# Mus musculus Tnxb, Tenascin XB

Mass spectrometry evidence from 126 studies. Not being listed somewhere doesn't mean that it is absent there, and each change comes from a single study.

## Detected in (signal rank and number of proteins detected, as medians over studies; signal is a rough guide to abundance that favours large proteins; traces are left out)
tendon; rank 21 of 1200 (2 studies, 10 to 32)
aortic arch; rank 88 of 1700 (1 study)
muscle; rank 160 of 3500 (1 study)
forepaw; rank 160 of 3500 (1 study)
back skin dermis; rank 130 of 1900 (1 study)
back skin; rank 190 of 3600 (1 study)
thoracic aorta; rank 240 of 4400 (2 studies, 190 to 290)
aorta; rank 210 of 1900 (5 studies, 21 to 480)
kidney tubules; rank 440 of 6600 (1 study)
superior mesenteric artery; rank 280 of 2400 (1 study)
subcutaneous white adipose tissue; rank 490 of 6100 (1 study)
cecal submucosal edema; rank 320 of 2100 (1 study)
triceps brachii muscle; rank 340 of 2000 (1 study)
nucleus pulposus; rank 500 of 4300 (1 study)
ear dermis; rank 360 of 2000 (1 study)
spleen; rank 750 of 7000 (6 studies, 250 to 1400)
adipose tissue; rank 820 of 6500 (1 study)
cardiomyocytes; rank 770 of 5500 (1 study)
brown adipose tissue; rank 600 of 3000 (4 studies, 150 to 2000)
stomach; rank 980 of 7700 (3 studies, 800 to 1300)
skin; rank 590 of 2700 (3 studies, 59 to 720)
quadriceps muscle; rank 650 of 3100 (3 studies, 600 to 1400)
blood myeloid cells; rank 950 of 6000 (1 study)
pancreas; rank 1200 of 7900 (1 study)
skeletal muscle; rank 800 of 3600 (9 studies, middle half 580 to 1200)
ileum; rank 880 of 3800 (2 studies, 280 to 1500)
large intestine; rank 1300 of 7300 (1 study)
colon; rank 960 of 3300 (6 studies, 580 to 2500)
intestine; rank 1500 of 7600 (3 studies, 1000 to 1700)
skeletal muscle fibers; rank 550 of 1000 (2 studies, 400 to 700)
proximal colon; rank 1300 of 5900 (1 study)
heart; rank 1100 of 4100 (18 studies, middle half 690 to 1600)
distal colon; rank 1400 of 6000 (1 study)
gonadal adipose tissue; rank 1400 of 6400 (1 study)
blood plasma; rank 600 of 1100 (3 studies, 500 to 600)
soleus muscle; rank 1300 of 5000 (3 studies, 920 to 1800)
tibialis anterior muscle; rank 940 of 2500 (2 studies, 840 to 1000)
right atrium; rank 1500 of 5500 (1 study)
gastrocnemius muscle; rank 1400 of 4700 (2 studies, 1100 to 1700)
cerebrospinal fluid; rank 950 of 1900 (3 studies, 850 to 1100)
lung; rank 1800 of 6300 (10 studies, middle half 1100 to 2300)
left atrium; rank 1700 of 5500 (1 study)
calvaria; rank 1600 of 4600 (1 study)
right ventricle; rank 1700 of 5000 (2 studies, 1400 to 2000)
small intestine; rank 1800 of 5200 (1 study)
left ventricle; rank 1800 of 4900 (2 studies, 1600 to 2100)
liver; rank 2100 of 5700 (29 studies, middle half 1400 to 2700)
kidney; rank 2300 of 6200 (8 studies, middle half 2100 to 2800)
heart infarct border zone; rank 1600 of 2900 (1 study)
rectus femoris muscle; rank 1600 of 2700 (1 study)
thymus; rank 3600 of 8000 (1 study)
bEnd.3 cells; rank 3500 of 5600 (1 study)
gonadal white adipocytes; rank 4200 of 7600 (1 study)
pluripotent stem cells; rank 4000 of 7000 (1 study)
forearm bone; rank 4000 of 6400 (1 study)
pelvis; rank 4100 of 6100 (1 study)
femur; rank 4200 of 6200 (1 study)

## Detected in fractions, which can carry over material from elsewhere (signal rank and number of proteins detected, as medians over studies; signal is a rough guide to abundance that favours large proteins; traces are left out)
tail tendon, soluble fraction; rank 9 of 2600 (1 study)
tail tendon, high salt/SDS extract; rank 14 of 1100 (1 study)
liver, decellularized extracellular matrix; rank 24 of 87 (1 study)
prostate dorsolateral lobe, extracellular matrix; rank 150 of 1200 (1 study)
skeletal muscle, insoluble fraction; rank 250 of 1800 (1 study)
lung, nuclear extract; rank 740 of 7400 (1 study)
heart, membranes; rank 520 of 2700 (1 study)
kidney, nuclear extract; rank 1100 of 7200 (1 study)
heart left ventricle, soluble fraction; rank 850 of 3800 (1 study)
liver, extracellular matrix; rank 750 of 2800 (1 study)
brown adipose tissue, mitochondria; rank 1100 of 4300 (1 study)
liver, nuclear extract; rank 1500 of 6500 (1 study)
gonadal white adipocytes, culture medium; rank 1900 of 6900 (1 study)

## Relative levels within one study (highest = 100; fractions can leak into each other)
kidney 100, liver 98, brain 36
liver 100, kidney 83, brain 42
subcutaneous white adipose tissue 100, skeletal muscle 49, stomach 41, spleen 34, down to bone marrow 5

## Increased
mouse embryonic fibroblasts and early iPSC colonies during reprogramming with Yamanaka factors; CYLD-deficient vs wild-type, day 4 of reprogramming: 1.7x (n=3)
heart tissue of mice; heterozygous Chchd10 mutant knock-in vs wild type: 2.3x (n=4)
hearts of mice; AAV wild-type Rbm20 vs PBS, in wild-type mice: 1.6x (n=4)
hearts of mice; Rbm20-R636Q homozygous (DCM) vs wild type, both given PBS: 1.4x (n=4)
hippocampus of 10-week-old male mice; CMTR1 conditional knockout (Emx1-Cre) vs wild type: 1.3x (n=4)
kidney of C57BL/6J mice; 4 weeks vs 1 week of age: 1.8x (n=10)
quiescent primary lung fibroblasts from mice, grown to confluence in culture; 450 mOsm/l medium vs 350 mOsm/l control, both at 37 °C: 1.4x (n=2)
matrix vesicles isolated from extracellular matrix of MC3T3-E1 mouse osteoblast cultures; day 21 vs day 7 of osteogenic differentiation: 1.5x (n=3)

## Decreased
aorta segments of adult male Apoe-/- mice; angiotensin II infusion vs saline: 2.2x (n=48)
aorta segments of adult male Ldlr-/- mice; angiotensin II infusion vs saline: 3x (n=48)
blood plasma of haptoglobin-knockout mice; 12 days after Trypanosoma brucei brucei infection vs before infection, in haptoglobin-knockout mice: 1.9x (n=3)
medium conditioned for 24 h by gonadal white adipose tissue adipocytes from high-fat-diet-fed mice; medium from Atg7 knockout adipocytes vs medium from wild type adipocytes, both on high-fat diet: 1.7x (n=4)
intestinal epithelial cells isolated from the colon of mice; wild-type Citrobacter rodentium infection vs uninfected: 2.1x (n=2)
lung tissue of mice; bleomycin vs saline, in Vcan heterozygous mice: 1.6x (n=3)
tail tendon of 18-week-old female C57BL/6J mice, high-salt and SDS extract fraction; oim/oim vs wild type, C57BL/6J background: 2.5x (n=3)

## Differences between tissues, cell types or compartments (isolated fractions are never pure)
Mus musculus; kidney vs brain: 2.7x higher (n=2)
Mus musculus; kidney vs brain: 1.9x higher (n=2)
Mus musculus nuclear extract; kidney vs liver, ZT4: 1.5x higher (n=3)
Mus musculus nuclear extract; kidney vs liver, ZT7: 1.6x higher (n=3)
heart tissue of mice; left atrium vs left ventricle: 1.7x higher (n=3)
Mus musculus; liver vs brain: 2.7x higher (n=2)
Mus musculus; liver vs brain: 2.4x higher (n=2)
Mus musculus nuclear extract; lung vs liver, ZT7: 2.7x higher (n=3)
Mus musculus nuclear extract; lung vs liver, ZT10: 6.9x higher (n=3)
heart tissue of mice; right atrium vs right ventricle: 1.7x higher (n=3)